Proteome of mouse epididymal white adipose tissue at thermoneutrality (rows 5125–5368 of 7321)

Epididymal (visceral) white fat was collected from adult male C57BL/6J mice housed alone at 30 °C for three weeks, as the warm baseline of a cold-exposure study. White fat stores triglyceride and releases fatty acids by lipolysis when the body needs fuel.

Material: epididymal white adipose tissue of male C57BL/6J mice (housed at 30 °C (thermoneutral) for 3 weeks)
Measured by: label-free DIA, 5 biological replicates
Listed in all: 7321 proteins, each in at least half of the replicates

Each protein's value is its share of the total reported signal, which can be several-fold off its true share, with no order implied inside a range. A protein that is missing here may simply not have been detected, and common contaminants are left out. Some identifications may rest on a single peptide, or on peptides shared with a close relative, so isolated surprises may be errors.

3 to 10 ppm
gene_name	protein
Abcc9	ATP-binding cassette sub-family C member 9
Abhd3	Phospholipase ABHD3
Abi3	ABI gene family member 3
Abitram	Protein Abitram
Abr/Bcr	Active breakpoint cluster region-related protein
Acbd6	Acyl-CoA-binding domain-containing protein 6
Acvr1	Activin receptor type-1
Agpat5	1-acyl-sn-glycerol-3-phosphate acyltransferase epsilon
Ankmy2	Ankyrin repeat and MYND domain-containing protein 2
Ano1	Anoctamin-1
Apoc2	Apolipoprotein C-II
Arhgap12	Rho GTPase-activating protein 12
Arhgap31	Rho GTPase-activating protein 31
Asap1	Arf-GAP with SH3 domain, ANK repeat and PH domain-containing protein 1
Ascc3	Activating signal cointegrator 1 complex subunit 3
Asgr1	Asialoglycoprotein receptor 1
Atg12	Ubiquitin-like protein ATG12
Atxn2	Ataxin-2
Atxn3	Ataxin-3
Bag4	BAG family molecular chaperone regulator 4
Bcl10	B-cell lymphoma/leukemia 10
Bmper	BMP-binding endothelial regulator protein
Camkk2	Calcium/calmodulin-dependent protein kinase kinase 2
Cand2	Cullin-associated NEDD8-dissociated protein 2
Casp12	Caspase-12
Ccdc69	Coiled-coil domain-containing protein 69
Cd274	Programmed cell death 1 ligand 1
Cd2bp2	CD2 antigen cytoplasmic tail-binding protein 2
Cdc73	Parafibromin
Cers4	Ceramide synthase 4
Cetn3	Centrin-3
Chm	Rab proteins geranylgeranyltransferase component A 1
Cldn22	Claudin-22
Cmip	C-Maf-inducing protein
Cog6	Conserved oligomeric Golgi complex subunit 6
Cpxm1	Probable carboxypeptidase X1
Csnk1g2/Csnk1g3	Casein kinase I isoform gamma-2
Ctcf	Transcriptional repressor CTCF
Daam1	Disheveled-associated activator of morphogenesis 1
Dcaf11	DDB1- and CUL4-associated factor 11
Dclk1	Serine/threonine-protein kinase DCLK1
Dctpp1	dCTP pyrophosphatase 1
Ddr2	Discoidin domain-containing receptor 2
Ddx18	ATP-dependent RNA helicase DDX18
Ddx47	Probable ATP-dependent RNA helicase DDX47
Def6	Differentially expressed in FDCP 6
Dhrsx	Polyprenol dehydrogenase
Dhx36	ATP-dependent DNA/RNA helicase DHX36
Dip2a	Disco-interacting protein 2 homolog A
Dmac1	Distal membrane-arm assembly complex protein 1
Dock8	Dedicator of cytokinesis protein 8
Dok1	Docking protein 1
Dpagt1	UDP-N-acetylglucosamine--dolichyl-phosphate N-acetylglucosaminephosphotransferase
Dpf2	Zinc finger protein ubi-d4
Dph5	Diphthine methyl ester synthase
Eef2k	Eukaryotic elongation factor 2 kinase
Efna5	Ephrin-A5
Eif2d	Eukaryotic translation initiation factor 2D
Elp5	Elongator complex protein 5
Epb41l3	Band 4.1-like protein 3
F9	Coagulation factor IX
Fam241a	Uncharacterized protein FAM241A
Fars2	Phenylalanine--tRNA ligase, mitochondrial
Fbxo21	F-box only protein 21
Fez2	Fasciculation and elongation protein zeta-2
Fn3k	Fructosamine-3-kinase
Frg1	Protein FRG1
Fut8	Alpha-(1,6)-fucosyltransferase
Fxr2	RNA-binding protein FXR2
Fzd4	Frizzled-4
Gab2	GRB2-associated-binding protein 2
Galnt1	Polypeptide N-acetylgalactosaminyltransferase 1
Galnt18	Polypeptide N-acetylgalactosaminyltransferase 18
Gfra2	GDNF family receptor alpha-2
Glmn	Glomulin
Gnb5	Guanine nucleotide-binding protein subunit beta-5
Gpalpp1	GPALPP motifs-containing protein 1
Grk6	G protein-coupled receptor kinase 6
Grm1	Metabotropic glutamate receptor 1
Gtf2f1	General transcription factor IIF subunit 1
Gtf2f2	General transcription factor IIF subunit 2
Gtf3c5	General transcription factor 3C polypeptide 5
Hdac10	Polyamine deacetylase HDAC10
Hdac2	Histone deacetylase 2
Hmga1	High mobility group protein HMG-I/HMG-Y
Hsbp1	Heat shock factor-binding protein 1
Hspb6	Heat shock protein beta-6
Iba57	Iron-sulfur cluster assembly factor IBA57, mitochondrial
Icoslg	ICOS ligand
Inpp5b	Type II inositol 1,4,5-trisphosphate 5-phosphatase
Ints10	Integrator complex subunit 10
IntS13	Integrator complex subunit 13
Ints9	Integrator complex subunit 9
Irgm2	Immunity-related GTPase family M protein 2
Itga8	Integrin alpha-8
Jam2	Junctional adhesion molecule B
Keg1	Glycine N-acyltransferase-like protein Keg1
Kif3b	Kinesin-like protein KIF3B
Klc3/Klc4	Kinesin light chain 3
Klhdc4	Kelch domain-containing protein 4
Lpxn	Leupaxin
Ltn1	E3 ubiquitin-protein ligase listerin
Map3k6	Mitogen-activated protein kinase kinase kinase 6
Map3k7	Mitogen-activated protein kinase kinase kinase 7
Mapk12	Mitogen-activated protein kinase 12
Mark3	MAP/microtubule affinity-regulating kinase 3
Mcm2	DNA replication licensing factor MCM2
Mcm5	DNA replication licensing factor MCM5
Mfsd8	Major facilitator superfamily domain-containing protein 8
Mgmt	Methylated-DNA--protein-cysteine methyltransferase
Mns1	Meiosis-specific nuclear structural protein 1
Mob3a	MOB kinase activator 3A
Morf4l1	Mortality factor 4-like protein 1
Mrfap1	MORF4 family-associated protein 1
Mrpl55	Large ribosomal subunit protein mL55
Mrps2	Small ribosomal subunit protein uS2m
Mrps35	Small ribosomal subunit protein mS35
Mrto4	mRNA turnover protein 4 homolog
Mta1	Metastasis-associated protein MTA1
Mtatp6	ATP synthase F(0) complex subunit a
Mtmr1	Phosphatidylinositol-3-phosphate phosphatase MTMR1
Mturn	Maturin
Mul1	Mitochondrial ubiquitin ligase activator of NFKB 1
Myh4	Myosin-4
Myl3	Myosin light chain 3
Myo1e/Myo1f	Unconventional myosin-Ie
Ncor2	Nuclear receptor corepressor 2
Nde1/Ndel1	Nuclear distribution protein nudE homolog 1
Ndufa4l2	NADH dehydrogenase [ubiquinone] 1 alpha subcomplex subunit 4-like 2
Nemf	Ribosome quality control complex subunit NEMF
Nf1	Neurofibromin
Nf2	Merlin
Nfkbib	NF-kappa-B inhibitor beta
Nhej1	Non-homologous end-joining factor 1
Nhsl2	NHS-like protein 2
Nod1	Nucleotide-binding oligomerization domain-containing protein 1
Nosip	Nitric oxide synthase-interacting protein
Nradd	Death domain-containing membrane protein NRADD
Nudt8	Mitochondrial coenzyme A diphosphatase NUDT8
Nxt1	NTF2-related export protein 1
P01786	Ig heavy chain V region MOPC 47A
P01787	Ig heavy chain V regions TEPC 15/S107/HPCM1/HPCM2/HPCM3
P03976	Ig kappa chain V-II region 17S29.1
Pacs2	Phosphofurin acidic cluster sorting protein 2
Pafah2	Platelet-activating factor acetylhydrolase 2, cytoplasmic
Pak1ip1	p21-activated protein kinase-interacting protein 1
Pank3	Pantothenate kinase 3
Pank4	4'-phosphopantetheine phosphatase
Pard6b	Partitioning defective 6 homolog beta
Pawr	PRKC apoptosis WT1 regulator protein
Pde1a	Dual specificity calcium/calmodulin-dependent 3',5'-cyclic nucleotide phosphodiesterase 1A
Pdzd8	PDZ domain-containing protein 8
Pelo	Protein pelota homolog
Pex7	Peroxisomal targeting signal 2 receptor
Polr1d	DNA-directed RNA polymerases I and III subunit RPAC2
Polr3b	DNA-directed RNA polymerase III subunit RPC2
Ppp1r14a	Protein phosphatase 1 regulatory subunit 14A
Ppp2r5b	Serine/threonine-protein phosphatase 2A 56 kDa regulatory subunit beta isoform
Ppt2	Lysosomal thioesterase PPT2
Proz	Vitamin K-dependent protein Z
Prpf31	U4/U6 small nuclear ribonucleoprotein Prp31
Ptprd	Receptor-type tyrosine-protein phosphatase delta
Ptprj	Receptor-type tyrosine-protein phosphatase eta
Rab31	Ras-related protein Rab-31
Raf1	RAF proto-oncogene serine/threonine-protein kinase
Rbfox2	RNA binding protein fox-1 homolog 2
Rbm22	Pre-mRNA-splicing factor RBM22
Rbm7	RNA-binding protein 7
Rcsd1	CapZ-interacting protein
Rhoq	Rho-related GTP-binding protein RhoQ
Rmnd1	Required for meiotic nuclear division protein 1 homolog
Rnf17	RING finger protein 17
Rnf2	E3 ubiquitin-protein ligase RING2
Rnf40	E3 ubiquitin-protein ligase BRE1B
Rnps1	RNA-binding protein with serine-rich domain 1
Rogdi	Protein rogdi homolog
Rps6ka4	Ribosomal protein S6 kinase alpha-4
Rrp9	U3 small nucleolar RNA-interacting protein 2
Rtn1	Reticulon-1
Sap30bp	SAP30-binding protein
Sec14l4	SEC14-like protein 4
Shprh	E3 ubiquitin-protein ligase SHPRH
Slc12a6/Slc12a4	Solute carrier family 12 member 6
Slc20a2	Sodium-dependent phosphate transporter 2
Slc25a19	Mitochondrial thiamine pyrophosphate carrier
Slc25a25/Slc25a23	Mitochondrial adenyl nucleotide antiporter SLC25A25
Slc2a1	Solute carrier family 2, facilitated glucose transporter member 1
Slc2a13	Proton myo-inositol cotransporter
Slc35b2	Adenosine 3'-phospho 5'-phosphosulfate transporter 1
Slc5a3	Sodium/myo-inositol cotransporter
Slco2a1	Solute carrier organic anion transporter family member 2A1
Slco2b1	Solute carrier organic anion transporter family member 2B1
Smim15	Small integral membrane protein 15
Spp2	Secreted phosphoprotein 24
Sppl2a	Signal peptide peptidase-like 2A
Spryd4	SPRY domain-containing protein 4
Srd5a3	Polyprenal reductase
Srgap2	SLIT-ROBO Rho GTPase-activating protein 2
Srpk2/Srpk1	SRSF protein kinase 2
Srxn1	Sulfiredoxin-1
Stau1	Double-stranded RNA-binding protein Staufen homolog 1
Stn1	CST complex subunit STN1
Sult1d1	Sulfotransferase 1 family member D1
Swi5	DNA repair protein SWI5 homolog
Synrg	Synergin gamma
Tanc2	Protein TANC2
Tcf3/Tcf4/Tcf12	Transcription factor E2-alpha
Tet1	Methylcytosine dioxygenase TET1
Tfip11	Tuftelin-interacting protein 11
Thg1l	Probable tRNA(His) guanylyltransferase
Tk2	Thymidine kinase 2, mitochondrial
Tm7sf2	Delta(14)-sterol reductase TM7SF2
Tmem175	Endosomal/lysosomal proton channel TMEM175
Tmem38b	Trimeric intracellular cation channel type B
Tmem41b	Transmembrane protein 41B
Tom1l1	TOM1-like protein 1
Tomm40l	Mitochondrial import receptor subunit TOM40B
Tomm6	Mitochondrial import receptor subunit TOM6 homolog
Tp53rkb	EKC/KEOPS complex subunit Tp53rkb
Trim65	E3 ubiquitin-protein ligase TRIM65
Trmt10c	tRNA methyltransferase 10 homolog C
Tspan15	Tetraspanin-15
Ttc19	Tetratricopeptide repeat protein 19, mitochondrial
Ttc39c	Tetratricopeptide repeat protein 39C
Txnl4a	Thioredoxin-like protein 4A
Tyw1	S-adenosyl-L-methionine-dependent tRNA 4-demethylwyosine synthase TYW1
Ube2d1	Ubiquitin-conjugating enzyme E2 D1
Ube2f	NEDD8-conjugating enzyme UBE2F
Ubp1	Upstream-binding protein 1
Ubr1	E3 ubiquitin-protein ligase UBR1
Vat1l	Synaptic vesicle membrane protein VAT-1 homolog-like
Vhl	von Hippel-Lindau disease tumor suppressor
Vps41	Vacuolar protein sorting-associated protein 41 homolog
Wdfy2	WD repeat and FYVE domain-containing protein 2
Wdr48	WD repeat-containing protein 48
Wdtc1	WD and tetratricopeptide repeats protein 1
Wfs1	Wolframin
Wwc2	Protein WWC2
Yars2	Tyrosine--tRNA ligase, mitochondrial
Yipf3	Protein YIPF3
Yipf6	Protein YIPF6
Ythdf2	YTH domain-containing family protein 2
Zhx3	Zinc fingers and homeoboxes protein 3
Znfx1	NFX1-type zinc finger-containing protein 1